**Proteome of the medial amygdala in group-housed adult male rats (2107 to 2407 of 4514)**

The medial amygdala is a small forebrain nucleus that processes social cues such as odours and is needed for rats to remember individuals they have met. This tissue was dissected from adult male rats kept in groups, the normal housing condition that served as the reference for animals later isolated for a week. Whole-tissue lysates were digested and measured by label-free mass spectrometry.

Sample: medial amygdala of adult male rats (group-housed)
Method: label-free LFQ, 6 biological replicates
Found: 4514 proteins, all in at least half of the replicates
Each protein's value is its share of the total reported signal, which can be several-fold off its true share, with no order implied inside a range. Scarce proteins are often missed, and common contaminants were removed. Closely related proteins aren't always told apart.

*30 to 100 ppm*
symbol	name
Acbd6	Acyl-CoA-binding domain-containing protein 6
Actl6b	Actin-like protein 6B
Aldh1a2	Retinal dehydrogenase 2
Aplp1	Amyloid beta precursor like protein 1
Arfip2	Arfaptin-2
Arhgap5	Rho GTPase-activating protein 5
Atat1	Alpha-tubulin N-acetyltransferase 1
Bri3bp	Bri3 binding protein
Ccdc47	PAT complex subunit CCDC47
Comt	Catechol O-methyltransferase
Cope	Coatomer subunit epsilon
Coq8a	Atypical kinase COQ8A, mitochondrial
Cplx3	Complexin 3
Drg2	Developmentally regulated GTP binding protein 2
Enpp6	Glycerophosphocholine cholinephosphodiesterase ENPP6
Fgb	Fibrinogen beta chain
Fry	FRY microtubule binding protein
Gabra3	Gamma-aminobutyric acid receptor subunit alpha-3
Gucy1a1	Guanylate cyclase soluble subunit alpha-1
Hdac11	Histone deacetylase 11
Hip1r	Huntingtin interacting protein 1 related
Hist3h2bb	Histone H2B
Igsf1	Immunoglobulin superfamily member 1
Itgb1	Integrin beta-1
Katnal1	Katanin p60 ATPase-containing subunit A-like 1
Katnb1	Katanin p80 WD40 repeat-containing subunit B1
Kcnd2	A-type voltage-gated potassium channel KCND2
Kpna4	Importin subunit alpha
Kyat3	Kynurenine--oxoglutarate transaminase 3
Lman2	Lman2 protein
Lztfl1	Leucine zipper transcription factor-like protein 1
Map2k2	Dual specificity mitogen-activated protein kinase kinase 2
Mprip	Myosin phosphatase Rho interacting protein
Mtx1	Metaxin-1
Nop56	Nucleolar protein 56
Nop58	Nucleolar protein 58
Oscp1	Protein OSCP1
Paip1	Polyadenylate-binding protein-interacting protein 1
Pank4	4'-phosphopantetheine phosphatase
Pgam5	Serine/threonine-protein phosphatase PGAM5, mitochondrial
Rab33a	small monomeric GTPase
Rac3	Rac family small GTPase 3
Rnps1	RNA-binding protein with serine-rich domain 1
Rps23	Small ribosomal subunit protein uS12
Rps24	Small ribosomal subunit protein eS24
Slc22a17	Solute carrier family 22 member 17
Slc39a10	Solute carrier family 39 member 10
Sort1	Sortilin
Spcs2	Signal peptidase complex subunit 2
Srp72	Signal recognition particle subunit SRP72
Syt5	Synaptotagmin-5
Tbce	Tubulin-specific chaperone E
Tdrkh	Tudor and KH domain containing
Tial1	Nucleolysin TIAR
Timm50	Mitochondrial import inner membrane translocase subunit TIM50
Tm9sf2	Transmembrane 9 superfamily member 2
Tomm20	Mitochondrial import receptor subunit TOM20 homolog
Trappc10	Trafficking protein particle complex subunit 10
Trappc4	Trafficking protein particle complex subunit 4
Txndc12	Thioredoxin domain-containing protein 12
Uba5	Ubiquitin-like modifier-activating enzyme 5
Ube2i	SUMO-conjugating enzyme UBC9
Ube2k	Ubiquitin-conjugating enzyme E2K
Usp24	Ubiquitin carboxyl-terminal hydrolase
Vps26a	Vacuolar protein sorting-associated protein 26A
Wasl	Actin nucleation-promoting factor WASL
Wdfy3	WD repeat and FYVE domain-containing protein 3

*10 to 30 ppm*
gene	protein_name
Abcb7	Iron-sulfur clusters transporter ABCB7, mitochondrial
Abhd11	sn-1-specific diacylglycerol lipase ABHD11
Abhd6	Monoacylglycerol lipase ABHD6
Acad8	Acyl-CoA dehydrogenase family, member 8
Acadm	Medium-chain specific acyl-CoA dehydrogenase, mitochondrial
Acyp1	Acylphosphatase
Adgrb3	Adhesion G protein-coupled receptor B3
Agpat1	1-acyl-sn-glycerol-3-phosphate acyltransferase
Akap7	A-kinase anchor protein 7 isoforms delta and gamma
Alad	Delta-aminolevulinic acid dehydratase
Amer2	APC membrane recruitment protein 2
Amt	Aminomethyltransferase
Amz2	Archaemetzincin-2
Ankmy2	Ankyrin repeat and MYND domain-containing protein 2
Anxa2	Annexin A2
Arf4	ADP-ribosylation factor 4
Arfgef3	ARFGEF family member 3
Arhgef9	Rho guanine nucleotide exchange factor 9
Arl1	ADP-ribosylation factor-like protein 1
Atcay	Caytaxin
Atg3	Ubiquitin-like-conjugating enzyme ATG3
Atp6ap2	Renin receptor
Bckdha	2-oxoisovalerate dehydrogenase subunit alpha, mitochondrial
Bclaf1	BCL2-associated transcription factor 1, isoform CRA_a
Bcr	Breakpoint cluster region protein
Begain	Brain-enriched guanylate kinase-associated protein
Bles03	UPF0696 protein C11orf68 homolog
Borcs5	BLOC-1-related complex subunit 5
Brsk2	Serine/threonine-protein kinase BRSK2
Btf3l4	Transcription factor BTF3
Cacnb4	Voltage-dependent L-type calcium channel subunit beta-4
Camk1	Calcium/calmodulin-dependent protein kinase type 1
Cc2d1a	Coiled-coil and C2 domain-containing protein 1A
Ccdc22	Coiled-coil domain-containing protein 22
Cd38	ADP-ribosyl cyclase/cyclic ADP-ribose hydrolase 1
Cdc42bpa	Serine/threonine-protein kinase MRCK alpha
Cdc42ep4	CDC42 effector protein 4
Cluh	Clustered mitochondria protein homolog
Clvs1	Clavesin-1
Cmpk2	UMP-CMP kinase 2, mitochondrial
Cmtm5	CKLF-like MARVEL transmembrane domain containing 5
Cnpy2	Canopy FGF signaling regulator 2
Cntnap4	Contactin associated protein family member 4
Col6a1	Collagen alpha-1(VI) chain
Coro2a	Coronin
Coro7	Coronin-7
Crip1	Cysteine-rich protein 1
Cul4b	Cullin-4B
Cygb	Cytoglobin
D2hgdh	D-2-hydroxyglutarate dehydrogenase, mitochondrial
Dag1	Dystroglycan 1
Dazap1	DAZ-associated protein 1
Ddx19a	RNA helicase
Dgki	Diacylglycerol kinase iota
Dmwd	DM1 locus, WD repeat containing
Dnajb2	LOC689593 protein
Dnajb6	DnaJ homolog subfamily B member 6
Dpp7	Dipeptidyl peptidase 2
Ecpas	Ecm29 proteasome adaptor and scaffold
Edc4	Enhancer of mRNA-decapping protein 4
Ei24	Etoposide-induced protein 2.4 homolog
Eif3g	Eukaryotic translation initiation factor 3 subunit G
Eif3k	Eukaryotic translation initiation factor 3 subunit K
Eif4g3	Eukaryotic translation initiation factor 4 gamma, 3
Elmod1	ELMO domain containing 1
Erh	Enhancer of rudimentary homolog
Evl	Ena/VASP-like protein
Ezr	Ezrin
Faim2	Protein lifeguard 2
Fam114a2	Family with sequence similarity 114, member A2
Fam171a2	Family with sequence similarity 171, member A2
Fbxo3	F-box only protein 3
Fibp	Fibp protein
Flii	Protein flightless-1 homolog
Fyn	Tyrosine-protein kinase Fyn
G2	RIKEN cDNA D430041D05 gene like
G3bp1	Ras GTPase-activating protein-binding protein 1
Gamt	Guanidinoacetate N-methyltransferase
Gga1	Golgi associated, gamma adaptin ear containing, ARF binding protein 1
Gldc	Glycine cleavage system P protein
Gls2	Glutaminase liver isoform, mitochondrial
Gosr2	Golgi SNAP receptor complex member 2
Gpt	Alanine aminotransferase 1
Hba-a3	Hemoglobin alpha, adult chain 3
Hcfc1	Host cell factor 1
Hdhd3	
Hmgcs2	Hydroxymethylglutaryl-CoA synthase, mitochondrial
Hnrnpf	Heterogeneous nuclear ribonucleoprotein F
Hook3	
Htra2	Serine protease HTRA2, mitochondrial
Inpp5f	Inositol polyphosphate-5-phosphatase F
Ipo4	Importin 4
Iscu	Iron-sulfur cluster assembly enzyme ISCU
Isoc1	Isochorismatase domain-containing protein 1
L2hgdh	L-2-hydroxyglutarate dehydrogenase, mitochondrial
Lamp5	Lysosome-associated membrane glycoprotein 5
Lman1	Protein ERGIC-53
LOC501282	
Lxn	Latexin
Macrod1	ADP-ribose glycohydrolase MACROD1
Magoh	Protein mago nashi homolog
Map2k6	mitogen-activated protein kinase kinase
Marchf5	E3 ubiquitin-protein ligase MARCHF5
Marcksl1	MARCKS-related protein
Mast1	Microtubule-associated serine/threonine-protein kinase 1
Mcu	Calcium uniporter protein
Mpp3	MAGUK p55 subfamily member 3
Mras	Ras-related protein M-Ras
Msra	Mitochondrial peptide methionine sulfoxide reductase
Mt-atp8	ATP synthase F(0) complex subunit 8
Mt-cyb	Cytochrome b
Mtss2	MTSS I-BAR domain containing 2
Myg1	MYG1 exonuclease
Myh14	Myosin heavy chain 14
Nagk	N-acetyl-D-glucosamine kinase
Nap1l1	Nucleosome assembly protein 1-like 1
Ncoa5	Nuclear receptor coactivator 5
Ncoa7	Nuclear receptor coactivator 7
Necab1	N-terminal EF-hand calcium-binding protein 1
Nedd4l	HECT-type E3 ubiquitin transferase
Nid2	Nidogen-2
Nit1	Deaminated glutathione amidase
Nmt2	Glycylpeptide N-tetradecanoyltransferase
Nova2	NOVA alternative splicing regulator 2
Nploc4	Nuclear protein localization protein 4 homolog
Nqo1	NAD(P)H dehydrogenase [quinone] 1
Nrdc	Nardilysin
Nrn1	Neuritin
Nt5c2	Cytosolic purine 5'-nucleotidase
Nudt2	Bis(5'-nucleosyl)-tetraphosphatase [asymmetrical]
Nudt21	Cleavage and polyadenylation specificity factor subunit 5
Ociad2	OCIA domain containing 2
Osgep	tRNA N6-adenosine threonylcarbamoyltransferase
Otud6b	ubiquitinyl hydrolase 1
Pcbd1	Pterin-4-alpha-carbinolamine dehydratase
Pcdh7	
Pcyox1l	Pcyox1l protein
Pde6d	Retinal rod rhodopsin-sensitive cGMP 3',5'-cyclic phosphodiesterase subunit delta
Pdk1	[Pyruvate dehydrogenase (acetyl-transferring)] kinase isozyme 1, mitochondrial
Pdzd8	PDZ domain-containing protein 8
Pecr	Peroxisomal trans-2-enoyl-CoA reductase
Pik3r4	Phosphoinositide 3-kinase regulatory subunit 4
Pitrm1	Pitrilysin metalloproteinase 1
Plgrkt	Plasminogen receptor (KT)
Pllp	Plasmolipin
Ppp1r11	E3 ubiquitin-protein ligase PPP1R11
Ppp1r2	Protein phosphatase inhibitor 2
Ppp6r3	Protein phosphatase 6, regulatory subunit 3
Praf2	PRA1 family protein
Prpsap1	Phosphoribosyl pyrophosphate synthase-associated protein 1
Prrt3	Proline-rich transmembrane protein 3
Prune2	Protein prune homolog 2
Ptgr3	15-oxoprostaglandin 13-reductase
Ptpra	Receptor-type tyrosine-protein phosphatase
Puf60	Poly(U)-binding-splicing factor PUF60
Qki	KH domain-containing RNA-binding protein QKI
Rab27b	Ras-related protein Rab-27B
Rab2b	
Rab33b	small monomeric GTPase
Rab4a	Ras-related protein Rab-4A
Rabggtb	Geranylgeranyl transferase type-2 subunit beta
Rbbp9	Serine hydrolase RBBP9
Rer1	Protein RER1
Rexo2	Oligoribonuclease, mitochondrial
Rgs6	Regulator of G-protein signaling 6
Rhot2	Mitochondrial Rho GTPase 2
Rmdn3	Regulator of microtubule dynamics protein 3
Rnf214	Ring finger protein 214
Rnmt	mRNA cap guanine-N(7) methyltransferase
Ro60	RNA-binding protein RO60
Rpl31	Large ribosomal subunit protein eL31
Rps10	Small ribosomal subunit protein eS10
Rraga	Ras-related GTP-binding protein A
Rtn4ip1	
S100a1	Protein S100-A1
S100a16	
Sarm1	NAD(+) hydrolase SARM1
Scarb2	Lysosome membrane protein 2
Scn1a	Sodium channel protein type 1 subunit alpha
Sel1l	Protein sel-1 homolog 1
Serpina3l	Serpin family A member 3N
Serpinb9	
Sez6l2	Seizure 6-like protein 2
Sf3a3	Splicing factor 3a, subunit 3
Sh3bgrl2	SH3 domain-binding glutamic acid-rich-like protein
Sh3glb1	Endophilin-B1
Shisa7	Shisa family member 7
Slc14a1	Urea transporter 1
Slc16a1	Monocarboxylate transporter 1
Slc20a2	Sodium-dependent phosphate transporter 2
Slc25a25	Mitochondrial adenyl nucleotide antiporter SLC25A25
Slc44a1	Choline transporter-like protein 1
Slc44a2	Choline transporter-like protein 2
Smpd3	Sphingomyelin phosphodiesterase 3
Snrpa	U1 small nuclear ribonucleoprotein A
Snta1	Alpha-1-syntrophin
Srp68	Signal recognition particle subunit SRP68
Srsf10	Serine/arginine-rich splicing factor 10
Stim1	Stromal interaction molecule 1
Stk24	Serine/threonine-protein kinase 24
Stk39	STE20/SPS1-related proline-alanine-rich protein kinase
Strip1	Striatin-interacting protein 1
Sult1d1	Sulfotransferase 1 family member D1
Syt2	Synaptotagmin-2
Tamm41	Phosphatidate cytidylyltransferase, mitochondrial
Tcp11l1	T-complex 11 like 1
Tenm4	Teneurin transmembrane protein 4
Tinagl1	Tubulointerstitial nephritis antigen-like
Tmt1a	Thiol methyltransferase 1A
Tnks1bp1	Tankyrase 1 binding protein 1
Tra2b	Transformer-2 protein homolog beta
Tsfm	Elongation factor Ts, mitochondrial
Ttc1	Tetratricopeptide repeat protein 1
Ttc7b	Tetratricopeptide repeat domain 7B
Tuba8	Tubulin alpha-8 chain
Txnrd2	Thioredoxin reductase 2, mitochondrial
U2af1l4	Splicing factor U2AF 26 kDa subunit
Uba3	NEDD8-activating enzyme E1 catalytic subunit
Ube2v2	Ubiquitin-conjugating enzyme E2 variant 2
Ube2z	Ubiquitin-conjugating enzyme E2 Z
Ube4a	Ubiquitin conjugation factor E4 A
Ubxn6	UBX domain protein 6
Usp15	Ubiquitin carboxyl-terminal hydrolase 15
Usp47	Ubiquitin carboxyl-terminal hydrolase
Vamp3	Vesicle-associated membrane protein 3
Vamp7	Vesicle-associated membrane protein 7
Vps11	Vacuolar protein sorting-associated protein 11 homolog
Vps13a	Vacuolar protein sorting 13 homolog A
Vps16	
Vps33b	Vacuolar protein sorting-associated protein 33B
Vps53	Vacuolar protein sorting-associated protein 53 homolog
Vwa5b1	von Willebrand factor A domain containing 5B1
Washc2	WASH complex subunit 2
Zfp512	Zinc finger protein 512